## Felis catus Small nuclear ribonucleoprotein Sm D3 (SNRPD3)

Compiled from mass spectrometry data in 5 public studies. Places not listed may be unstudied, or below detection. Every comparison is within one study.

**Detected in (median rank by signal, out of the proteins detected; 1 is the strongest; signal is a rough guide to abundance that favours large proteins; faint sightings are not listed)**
  oocytes; no. 660 of 3200 (1 study)
  blood serum; no. 520 of 1600 (1 study)
  brain; no. 890 of 1300 (1 study)
  renal medulla; no. 1200 of 2400 (1 study)
  connective tissue; no. 1100 of 1800 (1 study)
  renal cortex; no. 1500 of 2600 (1 study)